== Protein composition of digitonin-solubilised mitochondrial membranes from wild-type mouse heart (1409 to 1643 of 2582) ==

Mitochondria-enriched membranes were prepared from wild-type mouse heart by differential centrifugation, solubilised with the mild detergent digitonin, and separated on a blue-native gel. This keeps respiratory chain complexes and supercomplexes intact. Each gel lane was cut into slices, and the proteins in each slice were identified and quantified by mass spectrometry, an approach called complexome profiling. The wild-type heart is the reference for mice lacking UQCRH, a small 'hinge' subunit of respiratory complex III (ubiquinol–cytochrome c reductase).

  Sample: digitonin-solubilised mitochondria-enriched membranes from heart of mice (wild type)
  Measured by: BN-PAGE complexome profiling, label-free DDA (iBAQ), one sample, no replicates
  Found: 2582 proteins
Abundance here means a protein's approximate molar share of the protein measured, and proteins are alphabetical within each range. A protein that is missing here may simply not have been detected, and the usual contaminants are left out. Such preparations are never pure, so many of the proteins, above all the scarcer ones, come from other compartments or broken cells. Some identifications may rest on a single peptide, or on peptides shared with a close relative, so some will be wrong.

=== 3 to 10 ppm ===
  1700006E09Rik (RIKEN cDNA 1700006E09 gene)
  Abcd1 (ATP-binding cassette sub-family D member 1)
  Abhd14b (Protein ABHD14B)
  Acox3 (Acyl-coenzyme A oxidase)
  Adh1 (Alcohol dehydrogenase 1)
  Akap1 (A-kinase anchor protein 1, mitochondrial)
  Akr1e2 (1,5-anhydro-D-fructose reductase)
  Aldh9a1 (4-trimethylaminobutyraldehyde dehydrogenase)
  Apip (Methylthioribulose-1-phosphate dehydratase)
  Atp6v0d1 (V-type proton ATPase subunit d 1)
  Banf1 (Barrier-to-autointegration factor)
  Bpnt1 (3(2),5-bisphosphate nucleotidase 1)
  Ca14 (Carbonic anhydrase 14)
  Cand1 (Cullin-associated NEDD8-dissociated protein 1)
  Cast (Calpastatin)
  Cd48 (CD48 antigen)
  Cdnf (Cerebral dopamine neurotrophic factor)
  Chordc1 (Cysteine and histidine-rich domain-containing protein 1)
  Cltb (Clathrin light chain B)
  Clu (Clusterin)
  Cndp2 (Cytosolic non-specific dipeptidase)
  Cops6 (COP9 signalosome complex subunit 6)
  Cotl1 (Coactosin-like protein)
  Crocc (Rootletin)
  Cygb (Cytoglobin)
  Ddb1 (DNA damage-binding protein 1)
  Dync1i2 (Cytoplasmic dynein 1 intermediate chain 2)
  Eea1 (Early endosome antigen 1)
  Eif3a (Eukaryotic translation initiation factor 3 subunit A)
  Eif3i (Eukaryotic translation initiation factor 3 subunit I)
  Entpd1 (Ectonucleoside triphosphate diphosphohydrolase 1)
  Fam234a (Protein FAM234A)
  Fbln5 (Fibulin-5)
  Fkbp2 (Peptidyl-prolyl cis-trans isomerase FKBP2)
  Galm (Galactose mutarotase)
  Gars1 (Glycine--tRNA ligase)
  Gda (Guanine deaminase)
  Ggct (Gamma-glutamylcyclotransferase)
  Glg1 (Golgi apparatus protein 1)
  Glrx2 (Glutaredoxin-2, mitochondrial)
  Gm10020 (Ribosomal protein L15)
  Gmfb (Glia maturation factor beta)
  Gpx1 (Glutathione peroxidase 1)
  Gpx3 (Glutathione peroxidase)
  H2-Q10 (H-2 class I histocompatibility antigen, Q10 alpha chain)
  Hars1 (Histidine--tRNA ligase, cytoplasmic)
  Hdgf (Hepatoma-derived growth factor)
  Hnrnpa3 (Heterogeneous nuclear ribonucleoprotein A3)
  Hspb3 (Heat shock protein beta-3)
  Lactb2 (Endoribonuclease LACTB2)
  Lamtor1 (Ragulator complex protein LAMTOR1)
  Lgalsl (Galectin-related protein)
  Lrrc57 (Leucine-rich repeat-containing protein 57)
  Manf (Mesencephalic astrocyte-derived neurotrophic factor)
  Mesd (LRP chaperone MESD)
  Mrpl18 (Large ribosomal subunit protein uL18m)
  Mrpl20 (39S ribosomal protein L20, mitochondrial)
  Mrpl27 (Large ribosomal subunit protein bL27m)
  Mrpl3 (39S ribosomal protein L3, mitochondrial)
  Mrpl34 (Large ribosomal subunit protein bL34m)
  Mrpl38 (Large ribosomal subunit protein mL38)
  Mrpl55 (Large ribosomal subunit protein mL55)
  Mrps11 (28S ribosomal protein S11, mitochondrial)
  Mrps18a (28S ribosomal protein S18a, mitochondrial)
  Mrps2 (Small ribosomal subunit protein uS2m)
  Mrps35 (28S ribosomal protein S35, mitochondrial)
  Mrps5 (Small ribosomal subunit protein uS5m)
  Myh9 (Myosin-9)
  Myl6 (Myosin light polypeptide 6)
  Nedd4 (E3 ubiquitin-protein ligase NEDD4)
  Nras (GTPase NRas)
  Nucb1 (Nucleobindin 1, isoform CRA_b)
  Ogn (Mimecan)
  Osbp (Oxysterol-binding protein 1)
  Oxnad1 (Oxidoreductase NAD-binding domain-containing protein 1)
  P4ha1 (Prolyl 4-hydroxylase subunit alpha-1)
  Pcbd2 (Pterin-4-alpha-carbinolamine dehydratase 2)
  Pecam1 (Platelet endothelial cell adhesion molecule)
  Pex14 (Peroxisomal membrane protein PEX14)
  Pgrmc2 (Membrane-associated progesterone receptor component 2)
  Pin1 (Peptidyl-prolyl cis-trans isomerase NIMA-interacting 1)
  Plaa (Phospholipase A-2-activating protein)
  Plg (Plasminogen)
  Plpp1 (Phospholipid phosphatase 1)
  Prkaa2 (5'-AMP-activated protein kinase catalytic subunit alpha-2)
  Prkar1a (cAMP-dependent protein kinase type I-alpha regulatory subunit)
  Psap (Prosaposin)
  Psmc6 (26S proteasome regulatory subunit 10B)
  Psmd6 (26S proteasome non-ATPase regulatory subunit 6)
  Ptcd3 (Small ribosomal subunit protein mS39)
  Ptges3l (Putative protein PTGES3L)
  Q0VG49 (Uncharacterized protein C15orf61 homolog)
  Rab22a (Ras-related protein Rab-22A)
  Rad23b (UV excision repair protein RAD23 homolog B)
  Rbbp4 (Histone-binding protein RBBP4)
  Rcn2 (Reticulocalbin-2)
  Rer1 (Protein RER1)
  Rpl28 (Large ribosomal subunit protein eL28)
  Rpl30 (Large ribosomal subunit protein eL30)
  Rpl37a (Large ribosomal subunit protein eL43)
  Rpl5 (60S ribosomal protein L5)
  Rras (Ras-related protein R-Ras)
  RTRAF (RNA transcription, translation and transport factor protein)
  Sacm1l (Phosphatidylinositol-3-phosphatase SAC1)
  Serpina6 (Corticosteroid-binding globulin)
  Sirt2 (NAD-dependent protein deacetylase)
  Slc25a35 (Solute carrier family 25 member 35)
  Slc25a40 (Mitochondrial glutathione transporter SLC25A40)
  Soat2 (Sterol O-acyltransferase 2)
  Srsf1 (Serine/arginine-rich-splicing factor 1)
  Stat3 (Signal transducer and activator of transcription 3)
  Stt3a (Dolichyl-diphosphooligosaccharide--protein glycosyltransferase subunit STT3A)
  Tm9sf3 (Transmembrane 9 superfamily member 3)
  Tmem182 (Transmembrane protein 182)
  Tmx2 (Thioredoxin-related transmembrane protein 2)
  Tnfaip8 (Tumor necrosis factor alpha-induced protein 8)
  Tuba8 (Tubulin alpha-8 chain)
  Ucp1 (Mitochondrial brown fat uncoupling protein 1)
  Uggt1 (UDP-glucose:glycoprotein glucosyltransferase 1)
  Xbp1 (X-box-binding protein 1)
  Zmpste24 (CAAX prenyl protease 1 homolog)
  Zswim8 (Zinc finger SWIM domain-containing protein 8)

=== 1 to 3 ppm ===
  Actr1b (Beta-centractin)
  Ahnak (AHNAK nucleoprotein (desmoyokin))
  Ankh (Mineralization regulator ANKH)
  Ap2a2 (AP-2 complex subunit alpha-2)
  Apoc2 (Apolipoprotein C-II)
  Aprt (Adenine phosphoribosyltransferase)
  Art1 (GPI-linked NAD(P)(+)--arginine ADP-ribosyltransferase 1)
  Atp6v0a1 (V-type proton ATPase subunit a)
  Atp6v1b2 (V-type proton ATPase subunit B, brain isoform)
  Atp6v1e1 (V-type proton ATPase subunit E 1)
  B2m (Beta-2-microglobulin)
  Bag3 (BAG family molecular chaperone regulator 3)
  Bcl2l1 (Bcl-2-like protein 1)
  C9 (Complement component C9)
  Camk1 (Calcium/calmodulin-dependent protein kinase type 1)
  Cfb (Complement factor B)
  Clptm1 (Putative lipid scramblase CLPTM1)
  Cmpk2 (UMP-CMP kinase 2, mitochondrial)
  Cmtm4 (CKLF-like MARVEL transmembrane domain-containing protein 4)
  Cnpy2 (Protein canopy homolog 2)
  Cops3 (COP9 signalosome complex subunit 3)
  Cyrib (CYFIP-related Rac1 interactor B)
  Dars1 (Aspartate--tRNA ligase, cytoplasmic)
  Dcps (m7GpppX diphosphatase)
  Dcun1d2 (DCN1-like protein)
  Ddx1 (ATP-dependent RNA helicase DDX1)
  Ddx39b (Spliceosome RNA helicase Ddx39b)
  Dhrs7b (Dehydrogenase/reductase SDR family member 7B)
  Dnajb4 (DnaJ homolog subfamily B member 4)
  Dolpp1 (Dolichyl pyrophosphate phosphatase 1, isoform CRA_f)
  Dpep1 (Dipeptidase 1)
  Dpm1 (Dolichol-phosphate mannosyltransferase subunit 1)
  Dusp23 (Dual specificity protein phosphatase 23)
  Dync1li1 (Cytoplasmic dynein 1 light intermediate chain 1)
  Eif2s1 (Eukaryotic translation initiation factor 2 subunit 1)
  Eif3b (Eukaryotic translation initiation factor 3 subunit B)
  Eif3m (Eukaryotic translation initiation factor 3 subunit M)
  Eng (Endoglin)
  Enoph1 (Enolase-phosphatase E1)
  Ensa (Alpha-endosulfine)
  Eprs1 (Bifunctional glutamate/proline--tRNA ligase)
  Erap1 (Endoplasmic reticulum aminopeptidase 1)
  Fscn1 (Fascin)
  Gm45808 (Predicted gene 45808)
  Gna11 (Guanine nucleotide-binding protein subunit alpha-11)
  Gnpda1 (Glucosamine-6-phosphate deaminase 1)
  Gpam (Glycerol-3-phosphate acyltransferase 1, mitochondrial)
  Gss (Glutathione synthetase)
  Gys1 (Glycogen [starch] synthase)
  Hacd1 (Very-long-chain (3R)-3-hydroxyacyl-CoA dehydratase)
  Hdhd3 (Haloacid dehalogenase-like hydrolase domain-containing protein 3)
  Hmbs (Porphobilinogen deaminase)
  Hpcal1 (Hippocalcin-like protein 1)
  Hscb (Iron-sulfur cluster co-chaperone protein HscB, mitochondrial)
  Htatip2 (Oxidoreductase HTATIP2)
  Icam2 (Intercellular adhesion molecule 2)
  Lactb (Serine beta-lactamase-like protein LACTB, mitochondrial)
  Lpcat3 (Lysophospholipid acyltransferase 5)
  Lsmem1 (Leucine-rich single-pass membrane protein 1)
  M6pr (Cation-dependent mannose-6-phosphate receptor)
  Maoa (Amine oxidase [flavin-containing] A)
  Mmgt1 (ER membrane protein complex subunit 5)
  Mrps31 (Small ribosomal subunit protein mS31)
  Mrps33 (Small ribosomal subunit protein mS33)
  Mrps9 (Small ribosomal subunit protein uS9m)
  Mthfd1 (C-1-tetrahydrofolate synthase, cytoplasmic)
  Myl7 (Myosin regulatory light chain 2, atrial isoform)
  Myoz2 (Myozenin-2)
  Naca (Nascent polypeptide-associated complex subunit alpha, muscle-specific form)
  Nae1 (NEDD8-activating enzyme E1 regulatory subunit)
  Nap1l1 (Nucleosome assembly protein 1-like 1)
  Nudcd2 (NudC domain-containing protein 2)
  Pacsin2 (Protein kinase C and casein kinase substrate in neurons protein 2)
  Parvb (Beta-parvin)
  Pdcd10 (Programmed cell death protein 10)
  Pdk4 ([Pyruvate dehydrogenase (acetyl-transferring)] kinase isozyme 4, mitochondrial)
  Pfdn2 (Prefoldin subunit 2)
  Plin5 (Perilipin-5)
  Plxnb2 (Plexin-B2)
  Ppp3ca (Protein phosphatase 3 catalytic subunit alpha)
  Prkcsh (Glucosidase 2 subunit beta)
  Psmb9 (Proteasome subunit beta type)
  Ptpn11 (Tyrosine-protein phosphatase non-receptor type 11)
  Purb (Transcriptional regulator protein Pur-beta)
  Rabif (Guanine nucleotide exchange factor MSS4)
  Rnh1 (Ribonuclease inhibitor)
  Rpl13a (60S ribosomal protein L13a)
  Rpl19 (Ribosomal protein L19)
  Rpl34 (Large ribosomal subunit protein eL34)
  Rpl4 (Large ribosomal subunit protein uL4)
  Rpl6 (Large ribosomal subunit protein eL6)
  S100a11 (Protein S100-A11)
  Sec11a (Signal peptidase complex catalytic subunit SEC11)
  Selenof (Selenoprotein F)
  Skp1 (S-phase kinase-associated protein 1)
  Slc25a29 (Mitochondrial basic amino acids transporter)
  Slc35f6 (Solute carrier family 35 member F6)
  Sncg (Gamma-synuclein)
  Sugt1 (Protein SGT1 homolog)
  Tbca (Tubulin-specific chaperone A)
  Tha1 (L-threonine aldolase)
  Tmed4 (Transmembrane emp24 domain-containing protein 4)
  Tmem135 (Transmembrane protein 135)
  Tmem41b (Transmembrane protein 41B)
  Tmx3 (Protein disulfide-isomerase TMX3)
  Tpp1 (Tripeptidyl-peptidase 1)
  Trim23 (E3 ubiquitin-protein ligase TRIM23)
  Uba3 (NEDD8-activating enzyme E1 catalytic subunit)
  Uros (Uroporphyrinogen-III synthase)
  Uso1 (General vesicular transport factor p115)
  Vmp1 (Vacuole membrane protein 1)
  Wfs1 (Wolframin)
  Xdh (Xanthine dehydrogenase/oxidase)